**LOC100859276 (RNA binding motif protein 4B) in Gallus gallus**

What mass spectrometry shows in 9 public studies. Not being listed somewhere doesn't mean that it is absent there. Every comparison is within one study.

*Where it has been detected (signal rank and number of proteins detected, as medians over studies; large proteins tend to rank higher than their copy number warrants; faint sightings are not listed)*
  midbrain; #220 of 5800 (1 study)
  chondrogenic micromass culture; #240 of 5900 (1 study)
  bursa of Fabricius (Gallus gallus with Reticuloendotheliosis virus); #400 of 5600 (1 study)
  brain; #480 of 6300 (1 study)
  DT40 cells; #620 of 4100 (1 study)
  embryonic fibroblasts; #590 of 2300 (1 study)
  liver; #1300 of 5300 (1 study)

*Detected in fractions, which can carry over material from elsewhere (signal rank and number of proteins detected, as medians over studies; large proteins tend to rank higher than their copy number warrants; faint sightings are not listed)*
  DT40 cells, chromatin; #190 of 4200 (1 study)

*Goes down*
  day 15 vs day 1 of chondrogenic culture [chondrogenic micromass cultures from chicken embryonic limb bud chondroprogenitor cells]: 2.5x (n=3)
  day 6 vs day 1 of chondrogenic culture [chondrogenic micromass cultures from chicken embryonic limb bud chondroprogenitor cells]: 2.1x (n=3)

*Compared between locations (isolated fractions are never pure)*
  migrasomes (collagen) vs cell body [Gallus gallus embryo cells]: 2.6x lower (n=3)
  migrasomes (trypsin) vs cell body [Gallus gallus embryo cells]: 2.7x lower (n=2)

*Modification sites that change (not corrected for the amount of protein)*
  S338 phosphorylation (A0A1D5NXB3): 4 h incubation at 37.8 °C vs diapause [chicken embryos (blastoderm)]: 1.6x higher (n=3)